APJ1 J domain-containing protein APJ1 in Saccharomyces cerevisiae

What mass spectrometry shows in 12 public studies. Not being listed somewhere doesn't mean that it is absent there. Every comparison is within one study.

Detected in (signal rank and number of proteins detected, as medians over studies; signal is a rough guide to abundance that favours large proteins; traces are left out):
* cultured cells; no. 2400 of 4100 (2 studies, 2200 to 2700)

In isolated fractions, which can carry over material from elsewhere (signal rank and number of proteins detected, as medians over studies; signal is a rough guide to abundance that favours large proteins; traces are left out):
* cultured cells, chromatin; no. 910 of 4600 (1 study)

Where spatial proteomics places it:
* nucleus; yeast cells

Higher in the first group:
* rpn4 deletion vs wild type, both untreated [wild-type Saccharomyces cerevisiae cells grown in SCD medium]: 2.8-fold (n=4)
* 37 °C for 30 min vs 25 °C [Saccharomyces cerevisiae cultures (total lysate)]: 16-fold (n=3)
* 42 °C for 30 min vs 25 °C [Saccharomyces cerevisiae cultures (total lysate)]: 11-fold (n=3)
* 2 h glycerol at 37°C vs glucose, wild type [Saccharomyces cerevisiae BY4741 cells]: 3.2-fold (n=4)
* 8 mM DTT (2 h) vs untreated [whole-cell homogenate of Saccharomyces cerevisiae (strain SSY122) cells grown in SCD medium]: 1.8-fold (n=3)
* prior heat shock vs no heat shock, 1 h glucose starvation [haploid Saccharomyces cerevisiae cells grown in SCD medium]: 3-fold (n=4)
* prior heat shock vs no heat shock, 20 h glucose starvation [haploid Saccharomyces cerevisiae cells grown in SCD medium]: 2.2-fold (n=4)
* prior heat shock vs no heat shock, 1 h glucose starvation with antimycin A [haploid Saccharomyces cerevisiae cells grown in SCD medium]: 3.7-fold (n=4)
* prior heat shock vs no heat shock, 20 h glucose starvation with antimycin A [haploid Saccharomyces cerevisiae cells grown in SCD medium]: 3.9-fold (n=4)

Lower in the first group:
* 42 °C for 30 min then recovery at 25 °C vs 25 °C [soluble fraction of Saccharomyces cerevisiae cultures]: 3.8-fold (n=3)
* Zeocin vs untreated, in wild-type cells [chromatin fraction of alpha-factor G1-arrested Saccharomyces cerevisiae cells]: 1.5-fold (n=3)
* 2 h recovery vs YPE growth, wild type [Saccharomyces cerevisiae cells]: 1.8-fold (n=3)
* 37 °C vs 23 °C in wild type [mitochondria isolated from Saccharomyces cerevisiae YPH499 cells]: 2.6-fold (n=4)

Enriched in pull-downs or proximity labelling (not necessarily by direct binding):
* HA-PUB1 WT pull-down vs background control pull-down [anti-HA pull-downs from Saccharomyces cerevisiae cell lysates]: 25-fold (n=5)
* HA-PUB1 mutant N pull-down vs background control pull-down [anti-HA pull-downs from Saccharomyces cerevisiae cell lysates]: 3.9-fold (n=5)

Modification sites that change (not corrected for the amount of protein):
* S207 phosphorylation (P53940): nitrogen starvation vs exponential growth, wild type [Saccharomyces cerevisiae wild-type cells grown in synthetic dextrose complete medium]: 1.9-fold lower (n=6)